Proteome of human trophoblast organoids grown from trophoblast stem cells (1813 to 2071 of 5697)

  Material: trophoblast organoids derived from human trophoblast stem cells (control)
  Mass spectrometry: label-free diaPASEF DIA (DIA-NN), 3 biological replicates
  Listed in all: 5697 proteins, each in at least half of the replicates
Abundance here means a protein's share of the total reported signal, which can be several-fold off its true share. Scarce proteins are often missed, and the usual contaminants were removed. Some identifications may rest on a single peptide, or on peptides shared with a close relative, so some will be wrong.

1813. ATP-dependent Clp protease proteolytic subunit, mitochondrial (CLPP) [Q16740]; 85 ppm
1814. Mitochondrial proton/calcium exchanger protein (LETM1) [O95202]; 85 ppm
1815. Protein flightless-1 homolog (FLII) [Q13045]; 85 ppm
1816. Myosin-14 (MYH14) [Q7Z406]; 85 ppm
1817. Mitochondrial-processing peptidase subunit alpha (PMPCA) [Q10713]; 85 ppm
1818. Guanine nucleotide-binding protein G(I)/G(S)/G(O) subunit gamma-5 (GNG5/GNG5B) [P63218]; 85 ppm
1819. Alpha-1,3-mannosyl-glycoprotein 2-beta-N-acetylglucosaminyltransferase (MGAT1) [P26572]; 85 ppm
1820. AP-3 complex subunit mu-1 (AP3M1) [Q9Y2T2]; 85 ppm
1821. Myb-binding protein 1A (MYBBP1A) [Q9BQG0]; 85 ppm
1822. Stomatin (STOM) [P27105]; 85 ppm
1823. BAG family molecular chaperone regulator 2 (BAG2) [O95816]; 85 ppm
1824. Sortilin (SORT1) [Q99523]; 85 ppm
1825. Serine/threonine-protein kinase PAK 1 (PAK1) [Q13153]; 85 ppm
1826. COP9 signalosome complex subunit 3 (COPS3) [Q9UNS2]; 85 ppm
1827. Ribonucleoside-diphosphate reductase large subunit (RRM1) [P23921]; 84 ppm
1828. Porphobilinogen deaminase (HMBS) [P08397]; 84 ppm
1829. H/ACA ribonucleoprotein complex subunit 2 (NHP2) [Q9NX24]; 84 ppm
1830. Choline/ethanolaminephosphotransferase 1 (CEPT1) [Q9Y6K0]; 84 ppm
1831. Golgin subfamily A member 2 (GOLGA2) [Q08379]; 84 ppm
1832. Cytochrome c oxidase assembly protein COX20, mitochondrial (COX20) [Q5RI15]; 84 ppm
1833. Hexokinase-2 (HK2) [P52789]; 84 ppm
1834. Arfaptin-1 (ARFIP1) [P53367]; 84 ppm
1835. Transcriptional enhancer factor TEF-1 (TEAD1/TEAD4/TEAD2/…) [P28347]; 84 ppm
1836. Cation-independent mannose-6-phosphate receptor (IGF2R) [P11717]; 84 ppm
1837. Eukaryotic initiation factor 4A-II (EIF4A2) [Q14240]; 84 ppm
1838. GTPase-activating protein and VPS9 domain-containing protein 1 (GAPVD1) [Q14C86]; 83 ppm
1839. RNA cytosine C(5)-methyltransferase NSUN2 (NSUN2) [Q08J23]; 83 ppm
1840. Dynactin subunit 4 (DCTN4) [Q9UJW0]; 83 ppm
1841. Heterogeneous nuclear ribonucleoprotein U-like protein 1 (HNRNPUL1) [Q9BUJ2]; 83 ppm
1842. Bcl-2-like protein 1 (BCL2L1) [Q07817]; 83 ppm
1843. Neurolysin, mitochondrial (NLN) [Q9BYT8]; 83 ppm
1844. NEDD8-activating enzyme E1 catalytic subunit (UBA3) [Q8TBC4]; 83 ppm
1845. ELAV-like protein 4 (ELAVL4/ELAVL1/ELAVL2) [P26378]; 83 ppm
1846. Nuclear pore complex protein Nup98-Nup96 (NUP98) [P52948]; 83 ppm
1847. Large proline-rich protein BAG6 (BAG6) [P46379]; 83 ppm
1848. ADP-ribosylhydrolase ARH3 (ADPRS) [Q9NX46]; 82 ppm
1849. Ribosome biogenesis protein WDR12 (WDR12) [Q9GZL7]; 82 ppm
1850. Nuclear pore complex protein Nup85 (NUP85) [Q9BW27]; 82 ppm
1851. Exportin-7 (XPO7) [Q9UIA9]; 82 ppm
1852. PDZ and LIM domain protein 3 (PDLIM3) [Q53GG5]; 82 ppm
1853. Peptidyl-prolyl cis-trans isomerase F, mitochondrial (PPIF) [P30405]; 82 ppm
1854. Serine protease HTRA2, mitochondrial (HTRA2) [O43464]; 82 ppm
1855. Superkiller complex protein 8 (SKIC8) [Q9GZS3]; 82 ppm
1856. Probable bifunctional dTTP/UTP pyrophosphatase/methyltransferase protein (ASMTL) [O95671]; 82 ppm
1857. Probable ATP-dependent RNA helicase DDX47 (DDX47) [Q9H0S4]; 82 ppm
1858. Nuclear pore complex protein Nup160 (NUP160) [Q12769]; 82 ppm
1859. Peptidyl-prolyl cis-trans isomerase G (PPIG) [Q13427]; 82 ppm
1860. Splicing factor U2AF 35 kDa subunit (U2AF1/U2AF1L4) [Q01081]; 82 ppm
1861. Neuroplastin (NPTN) [Q9Y639]; 82 ppm
1862. Serine/threonine-protein kinase 26 (STK26/STK24) [Q9P289]; 82 ppm
1863. Putative peptidyl-tRNA hydrolase PTRHD1 (PTRHD1) [Q6GMV3]; 81 ppm
1864. RNA-binding protein with multiple splicing (RBPMS) [Q93062]; 81 ppm
1865. ER membrane protein complex subunit 2 (EMC2) [Q15006]; 81 ppm
1866. Paxillin (PXN) [P49023]; 81 ppm
1867. Rho GTPase-activating protein 8 (ARHGAP8) [P85298]; 81 ppm
1868. BRO1 domain-containing protein BROX (BROX) [Q5VW32]; 81 ppm
1869. Serine/threonine-protein phosphatase 2A activator (PTPA) [Q15257]; 81 ppm
1870. Thiosulfate sulfurtransferase (TST) [Q16762]; 81 ppm
1871. Phosphoenolpyruvate carboxykinase [GTP], mitochondrial (PCK2) [Q16822]; 81 ppm
1872. Mitochondrial import inner membrane translocase subunit TIM44 (TIMM44) [O43615]; 81 ppm
1873. Small ribosomal subunit protein mS25 (MRPS25) [P82663]; 81 ppm
1874. m-AAA protease-interacting protein 1, mitochondrial (MAIP1) [Q8WWC4]; 81 ppm
1875. Protein ZNRD2 (ZNRD2) [O60232]; 81 ppm
1876. YTH domain-containing family protein 3 (YTHDF3/YTHDF1/YTHDF2) [Q7Z739]; 81 ppm
1877. CDGSH iron-sulfur domain-containing protein 2 (CISD2) [Q8N5K1]; 81 ppm
1878. Bridging integrator 2 (BIN2) [Q9UBW5]; 81 ppm
1879. SPARC (SPARC) [P09486]; 81 ppm
1880. DNA fragmentation factor subunit alpha (DFFA) [O00273]; 81 ppm
1881. Estradiol 17-beta-dehydrogenase 11 (HSD17B11) [Q8NBQ5]; 81 ppm
1882. Immunity-related GTPase family Q protein (IRGQ) [Q8WZA9]; 81 ppm
1883. Protein HTATIP2 (HTATIP2) [Q9BUP3]; 81 ppm
1884. Pyridoxal phosphate homeostasis protein (PLPBP) [O94903]; 80 ppm
1885. Phosphatidylinositol-binding clathrin assembly protein (PICALM) [Q13492]; 80 ppm
1886. Microtubule-associated serine/threonine-protein kinase 4 (MAST4/MAST3/RPS6KA3/…) [O15021]; 80 ppm
1887. Protein numb homolog (NUMB) [P49757]; 80 ppm
1888. F-box only protein 22 (FBXO22) [Q8NEZ5]; 80 ppm
1889. PAT complex subunit CCDC47 (CCDC47) [Q96A33]; 80 ppm
1890. SLC35A4 upstream open reading frame protein (SLC35A4) [L0R6Q1]; 80 ppm
1891. Proteasome assembly chaperone 2 (PSMG2) [Q969U7]; 80 ppm
1892. DDRGK domain-containing protein 1 (DDRGK1) [Q96HY6]; 80 ppm
1893. Phosphatidylinositol 5-phosphate 4-kinase type-2 gamma (PIP4K2C) [Q8TBX8]; 80 ppm
1894. Transmembrane protein 41B (TMEM41B) [Q5BJD5]; 80 ppm
1895. Mitochondrial import inner membrane translocase subunit TIM50 (TIMM50) [Q3ZCQ8]; 80 ppm
1896. Chromobox protein homolog 3 (CBX3) [Q13185]; 80 ppm
1897. N(G),N(G)-dimethylarginine dimethylaminohydrolase 1 (DDAH1/DDAH2) [O94760]; 80 ppm
1898. RNA-binding protein 12 (RBM12) [Q9NTZ6]; 80 ppm
1899. AP-1 complex subunit mu-2 (AP1M2) [Q9Y6Q5]; 80 ppm
1900. Nuclear pore complex protein Nup50 (NUP50) [Q9UKX7]; 80 ppm
1901. Integrin alpha-V (ITGAV) [P06756]; 79 ppm
1902. Transcription factor MafG (MAFG/MAFK/MAFF) [O15525]; 79 ppm
1903. Regulation of nuclear pre-mRNA domain-containing protein 1B (RPRD1B) [Q9NQG5]; 79 ppm
1904. Methylcrotonoyl-CoA carboxylase beta chain, mitochondrial (MCCC2) [Q9HCC0]; 79 ppm
1905. Serine/threonine-protein phosphatase 2A 56 kDa regulatory subunit epsilon isoform (PPP2R5E) [Q16537]; 79 ppm
1906. SWI/SNF-related matrix-associated actin-dependent regulator of chromatin subfamily A member 5 (SMARCA5/SMARCA1) [O60264]; 79 ppm
1907. Chaperone Ric-8A (RIC8A) [Q9NPQ8]; 79 ppm
1908. GDP-mannose 4,6 dehydratase (GMDS) [O60547]; 79 ppm
1909. Junctional adhesion molecule C (JAM3) [Q9BX67]; 79 ppm
1910. Nesprin-2 (SYNE2) [Q8WXH0]; 79 ppm
1911. Carboxymethylenebutenolidase homolog (CMBL) [Q96DG6]; 79 ppm
1912. Muscleblind-like protein 2 (MBNL2/MBNL1) [Q5VZF2]; 78 ppm
1913. Haloacid dehalogenase-like hydrolase domain-containing protein 3 (HDHD3) [Q9BSH5]; 78 ppm
1914. U6 snRNA-associated Sm-like protein LSm4 (LSM4) [Q9Y4Z0]; 78 ppm
1915. Long-chain-fatty-acid--CoA ligase 1 (ACSL1) [P33121]; 78 ppm
1916. Lysine-specific histone demethylase 1A (KDM1A) [O60341]; 78 ppm
1917. Probable ATP-dependent RNA helicase DDX27 (DDX27) [Q96GQ7]; 78 ppm
1918. Cytochrome b-c1 complex subunit 6, mitochondrial (UQCRH) [P07919]; 78 ppm
1919. Calcium-binding protein 39-like (CAB39L) [Q9H9S4]; 78 ppm
1920. Outer mitochondrial transmembrane helix translocase (ATAD1) [Q8NBU5]; 78 ppm
1921. Acetyl-CoA carboxylase 1 (ACACA) [Q13085]; 78 ppm
1922. Importin-9 (IPO9) [Q96P70]; 78 ppm
1923. Sushi domain-containing protein 2 (SUSD2) [Q9UGT4]; 78 ppm
1924. Serine/threonine-protein phosphatase 2A catalytic subunit alpha isoform (PPP2CA) [P67775]; 78 ppm
1925. Ras-related GTP-binding protein C (RRAGC/RRAGD) [Q9HB90]; 78 ppm
1926. Breast cancer type 1 susceptibility protein (BRCA1) [P38398]; 78 ppm, seen in 2 of 3
1927. Insulin-degrading enzyme (IDE) [P14735]; 78 ppm
1928. Centrosomal protein of 85 kDa (CEP85) [Q6P2H3]; 78 ppm
1929. Calcium uniporter protein, mitochondrial (MCU) [Q8NE86]; 78 ppm
1930. Medium-chain acyl-CoA ligase ACSF2, mitochondrial (ACSF2) [Q96CM8]; 78 ppm
1931. 2',5'-phosphodiesterase 12 (PDE12) [Q6L8Q7]; 78 ppm
1932. Clathrin interactor 1 (CLINT1) [Q14677]; 78 ppm
1933. Cytochrome c oxidase subunit 7B, mitochondrial (COX7B) [P24311]; 78 ppm
1934. Sickle tail protein homolog (KIAA1217) [Q5T5P2]; 77 ppm
1935. ATP-dependent RNA helicase DDX42 (DDX42) [Q86XP3]; 77 ppm
1936. Dihydropyrimidinase-related protein 3 (DPYSL3/DPYSL2) [Q14195]; 77 ppm
1937. Myosin phosphatase Rho-interacting protein (MPRIP) [Q6WCQ1]; 77 ppm
1938. FACT complex subunit SPT16 (SUPT16H) [Q9Y5B9]; 77 ppm
1939. Early endosome antigen 1 (EEA1) [Q15075]; 77 ppm
1940. Procollagen-lysine,2-oxoglutarate 5-dioxygenase 2 (PLOD2) [O00469]; 77 ppm
1941. Serine/threonine-protein phosphatase 6 catalytic subunit (PPP6C) [O00743]; 77 ppm
1942. Helicase MOV-10 (MOV10) [Q9HCE1]; 77 ppm
1943. Structural maintenance of chromosomes protein 1A (SMC1A) [Q14683]; 77 ppm
1944. CXXC motif containing zinc binding protein (CZIB) [Q9NWV4]; 77 ppm
1945. Small ribosomal subunit protein uS3m (MRPS24) [Q96EL2]; 77 ppm
1946. Tubulin gamma-1 chain (TUBG1/TUBG2) [P23258]; 77 ppm
1947. Uroporphyrinogen decarboxylase (UROD) [P06132]; 77 ppm
1948. Serine hydroxymethyltransferase, cytosolic (SHMT1) [P34896]; 77 ppm
1949. Proteasome adapter and scaffold protein ECM29 (ECPAS) [Q5VYK3]; 77 ppm
1950. Sorting nexin-9 (SNX9) [Q9Y5X1]; 77 ppm
1951. Methionine aminopeptidase 1 (METAP1) [P53582]; 77 ppm
1952. Delta-aminolevulinic acid dehydratase (ALAD) [P13716]; 77 ppm
1953. Melanoma-associated antigen D2 (MAGED2/MAGED1) [Q9UNF1]; 77 ppm
1954. V-type proton ATPase 116 kDa subunit a 1 (ATP6V0A1) [Q93050]; 77 ppm
1955. Cingulin (CGN) [Q9P2M7]; 76 ppm
1956. ATP-dependent RNA helicase DDX50 (DDX50/DDX21) [Q9BQ39]; 76 ppm
1957. Proline-serine-threonine phosphatase-interacting protein 2 (PSTPIP2) [Q9H939]; 76 ppm
1958. Mitotic spindle assembly checkpoint protein MAD2A (MAD2L1) [Q13257]; 76 ppm
1959. Receptor-type tyrosine-protein phosphatase F (PTPRF) [P10586]; 76 ppm
1960. Guanylate kinase (GUK1) [Q16774]; 76 ppm
1961. Small EDRK-rich factor 2 (SERF2) [P84101]; 76 ppm
1962. Histone H1.2 (H1-2) [P16403]; 76 ppm
1963. Optic atrophy 3 protein (OPA3) [Q9H6K4]; 76 ppm
1964. Prolyl endopeptidase (PREP) [P48147]; 76 ppm
1965. Thiopurine S-methyltransferase (TPMT) [P51580]; 76 ppm
1966. Ubiquitin carboxyl-terminal hydrolase 24 (USP24) [Q9UPU5]; 76 ppm
1967. NADH-ubiquinone oxidoreductase chain 3 (MT-ND3) [P03897]; 76 ppm
1968. Queuosine 5'-phosphate N-glycosylase/hydrolase (QNG1) [Q5T6V5]; 76 ppm
1969. Peptidyl-prolyl cis-trans isomerase H (PPIH) [O43447]; 76 ppm
1970. Derlin-3 (DERL3/DERL2) [Q96Q80]; 76 ppm
1971. Small ribosomal subunit protein mS22 (MRPS22) [P82650]; 76 ppm
1972. Serpin B6 (SERPINB6) [P35237]; 76 ppm
1973. Splicing factor 45 (RBM17) [Q96I25]; 76 ppm
1974. Focal adhesion kinase 1 (PTK2/PTK2B) [Q05397]; 76 ppm
1975. ADP-ribosylation factor GTPase-activating protein 1 (ARFGAP1) [Q8N6T3]; 76 ppm
1976. Desmocollin-2 (DSC2) [Q02487]; 75 ppm
1977. NADH dehydrogenase [ubiquinone] iron-sulfur protein 3, mitochondrial (NDUFS3) [O75489]; 75 ppm
1978. Ubiquitin carboxyl-terminal hydrolase 15 (USP15) [Q9Y4E8]; 75 ppm
1979. SNW domain-containing protein 1 (SNW1) [Q13573]; 75 ppm
1980. Vitamin K epoxide reductase complex subunit 1-like protein 1 (VKORC1L1) [Q8N0U8]; 75 ppm
1981. 3-mercaptopyruvate sulfurtransferase (MPST) [P25325]; 75 ppm
1982. N-acetylgalactosamine kinase (GALK2) [Q01415]; 75 ppm
1983. 15-hydroxyprostaglandin dehydrogenase [NAD(+)] (HPGD) [P15428]; 75 ppm
1984. PDZ domain-containing protein GIPC1 (GIPC1) [O14908]; 75 ppm
1985. Procathepsin L (CTSL) [P07711]; 75 ppm
1986. Acylglycerol kinase, mitochondrial (AGK) [Q53H12]; 75 ppm
1987. Small ribosomal subunit protein uS2m (MRPS2) [Q9Y399]; 75 ppm
1988. Protein GPR107 (GPR107) [Q5VW38]; 75 ppm
1989. WD repeat-containing protein 43 (WDR43) [Q15061]; 75 ppm
1990. Protein spinster homolog 1 (SPNS1) [Q9H2V7]; 74 ppm
1991. Small ribosomal subunit protein uS10m (MRPS10) [P82664]; 74 ppm
1992. Actin-binding protein WASF2 (WASF2) [Q9Y6W5]; 74 ppm
1993. Striatin (STRN/STRN3/STRN4) [O43815]; 74 ppm
1994. Mitogen-activated protein kinase 13 (MAPK13/MAPK8/MAPK9/…) [O15264]; 74 ppm, seen in 2 of 3
1995. Sorting nexin-1 (SNX1) [Q13596]; 74 ppm
1996. Succinate--CoA ligase [GDP-forming] subunit beta, mitochondrial (SUCLG2) [Q96I99]; 74 ppm
1997. BAG family molecular chaperone regulator 3 (BAG3) [O95817]; 74 ppm
1998. Epidermal growth factor receptor substrate 15-like 1 (EPS15L1) [Q9UBC2]; 74 ppm
1999. Retinal dehydrogenase 2 (ALDH1A2/ALDH2) [O94788]; 74 ppm
2000. Ubiquitin-associated domain-containing protein 2 (UBAC2) [Q8NBM4]; 74 ppm
2001. Tyrosine-protein kinase Fyn (FYN/YES1/SRC) [P06241]; 74 ppm
2002. Pescadillo homolog (PES1) [O00541]; 73 ppm
2003. NADH dehydrogenase [ubiquinone] iron-sulfur protein 8, mitochondrial (NDUFS8) [O00217]; 73 ppm
2004. Cytoskeleton-associated protein 4 (CKAP4) [Q07065]; 73 ppm
2005. 6-pyruvoyl tetrahydrobiopterin synthase (PTS) [Q03393]; 73 ppm
2006. Small ribosomal subunit protein mS23 (MRPS23) [Q9Y3D9]; 73 ppm
2007. Neutral amino acid transporter B(0) (SLC1A5) [Q15758]; 73 ppm
2008. Tripartite motif-containing protein 29 (TRIM29) [Q14134]; 73 ppm
2009. Hepatoma-derived growth factor-related protein 2 (HDGFL2) [Q7Z4V5]; 73 ppm
2010. Oligosaccharyltransferase complex subunit OSTC (OSTC) [Q9NRP0]; 73 ppm
2011. Pyrroline-5-carboxylate reductase 2 (PYCR2) [Q96C36]; 73 ppm
2012. GTP-binding protein 4 (GTPBP4) [Q9BZE4]; 73 ppm
2013. Chromobox protein homolog 1 (CBX1) [P83916]; 73 ppm
2014. Mitogen-activated protein kinase kinase kinase kinase 4 (MAP4K4/MINK1/TNIK) [O95819]; 73 ppm
2015. Calcium/calmodulin-dependent protein kinase type II subunit delta (CAMK2D) [Q13557]; 73 ppm
2016. Clathrin light chain B (CLTB) [P09497]; 73 ppm
2017. Vacuolar protein sorting-associated protein 4A (VPS4A) [Q9UN37]; 73 ppm
2018. Thymidine phosphorylase (TYMP) [P19971]; 72 ppm
2019. Exocyst complex component 4 (EXOC4) [Q96A65]; 72 ppm
2020. Adhesion G protein-coupled receptor E5 (ADGRE5) [P48960]; 72 ppm
2021. Isocitrate dehydrogenase [NAD] subunit beta, mitochondrial (IDH3B) [O43837]; 72 ppm
2022. WD repeat-containing protein 82 (WDR82) [Q6UXN9]; 72 ppm
2023. Craniofacial development protein 1 (CFDP1) [Q9UEE9]; 72 ppm
2024. 3'(2'),5'-bisphosphate nucleotidase 1 (BPNT1) [O95861]; 72 ppm
2025. Geranylgeranyl transferase type-2 subunit alpha (RABGGTA) [Q92696]; 72 ppm
2026. CDGSH iron-sulfur domain-containing protein 1 (CISD1) [Q9NZ45]; 72 ppm
2027. Large ribosomal subunit protein mL39 (MRPL39) [Q9NYK5]; 72 ppm
2028. PALM2-AKAP2 fusion protein (PALM2AKAP2) [Q9Y2D5]; 72 ppm
2029. Guanine nucleotide-binding protein subunit alpha-11 (GNA11) [P29992]; 72 ppm
2030. Adenylate kinase isoenzyme 1 (AK1) [P00568]; 72 ppm
2031. Microsomal glutathione S-transferase 2 (MGST2) [Q99735]; 72 ppm, seen in 2 of 3
2032. Nucleoporin SEH1 (SEH1L) [Q96EE3]; 72 ppm
2033. 2',3'-cyclic-nucleotide 3'-phosphodiesterase (CNP) [P09543]; 72 ppm
2034. Lanosterol synthase (LSS) [P48449]; 72 ppm
2035. DNA (cytosine-5)-methyltransferase 1 (DNMT1) [P26358]; 72 ppm
2036. Peptidyl-prolyl cis-trans isomerase D (PPID) [Q08752]; 72 ppm
2037. DnaJ homolog subfamily C member 7 (DNAJC7) [Q99615]; 72 ppm
2038. Prenylated Rab acceptor protein 1 (RABAC1) [Q9UI14]; 72 ppm
2039. Treacle protein (TCOF1) [Q13428]; 72 ppm
2040. SRSF protein kinase 1 (SRPK1) [Q96SB4]; 72 ppm
2041. Granulocyte-macrophage colony-stimulating factor receptor subunit alpha (CSF2RA) [P15509]; 72 ppm
2042. Vimentin (VIM) [P08670]; 72 ppm
2043. 60S ribosome subunit biogenesis protein NIP7 homolog (NIP7) [Q9Y221]; 72 ppm
2044. Drebrin (DBN1) [Q16643]; 71 ppm
2045. Methylglutaconyl-CoA hydratase, mitochondrial (AUH) [Q13825]; 71 ppm
2046. Glycogen synthase kinase-3 alpha (GSK3A/GSK3B) [P49840]; 71 ppm
2047. Phosphoethanolamine/phosphocholine phosphatase (PHOSPHO1) [Q8TCT1]; 71 ppm
2048. Uridylate-specific endoribonuclease (ENDOU) [P21128]; 71 ppm
2049. Receptor-type tyrosine-protein phosphatase mu (PTPRM) [P28827]; 71 ppm
2050. Coronin-7 (CORO7) [P57737]; 71 ppm
2051. 3-hydroxyisobutyrate dehydrogenase, mitochondrial (HIBADH) [P31937]; 71 ppm
2052. Dual specificity protein phosphatase 3 (DUSP3) [P51452]; 71 ppm
2053. 3-ketoacyl-CoA thiolase, mitochondrial (ACAA2) [P42765]; 71 ppm
2054. CCR4-NOT transcription complex subunit 1 (CNOT1) [A5YKK6]; 71 ppm
2055. Protein SCO1 homolog, mitochondrial (SCO1) [O75880]; 71 ppm
2056. Protein IWS1 homolog (IWS1) [Q96ST2]; 71 ppm
2057. Large ribosomal subunit protein eL37 (RPL37) [P61927]; 71 ppm
2058. TraB domain-containing protein (TRABD) [Q9H4I3]; 71 ppm
2059. Target of Myb1 membrane trafficking protein (TOM1) [O60784]; 71 ppm
2060. Bifunctional 3'-phosphoadenosine 5'-phosphosulfate synthase 1 (PAPSS1) [O43252]; 71 ppm
2061. Diphosphoinositol polyphosphate phosphohydrolase 2 (NUDT4/NUDT4B) [Q9NZJ9]; 71 ppm
2062. Nuclear pore complex protein Nup153 (NUP153) [P49790]; 71 ppm
2063. Mitochondrial import receptor subunit TOM22 homolog (TOMM22) [Q9NS69]; 70 ppm
2064. Epidermal growth factor receptor substrate 15 (EPS15) [P42566]; 70 ppm
2065. Serine/threonine-protein phosphatase 2A 56 kDa regulatory subunit delta isoform (PPP2R5D) [Q14738]; 70 ppm
2066. Aspartyl aminopeptidase (DNPEP) [Q9ULA0]; 70 ppm
2067. Retinoic acid-induced protein 3 (GPRC5A) [Q8NFJ5]; 70 ppm
2068. Vitamin K epoxide reductase complex subunit 1 (VKORC1) [Q9BQB6]; 70 ppm
2069. Proteolipid protein 2 (PLP2) [Q04941]; 70 ppm
2070. ATP synthase peripheral stalk subunit F6, mitochondrial (ATP5PF) [P18859]; 70 ppm
2071. Actin-related protein 2/3 complex subunit 1A (ARPC1A) [Q92747]; 70 ppm